# STX5 (Syntaxin 5) in Chlorocebus sabaeus [A0A0D9R344]

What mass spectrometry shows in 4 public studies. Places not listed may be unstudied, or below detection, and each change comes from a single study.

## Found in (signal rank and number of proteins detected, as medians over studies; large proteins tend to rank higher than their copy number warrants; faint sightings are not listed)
Vero E6 cells: #1700 of 5100 (2 studies, 980 to 2400)
Vero E6 cells (Chlorocebus sabaeus with Severe acute respiratory syndrome coronavirus 2): #2600 of 4400 (3 studies, 840 to 2800)
COS-7 cells: #3600 of 7900 (1 study)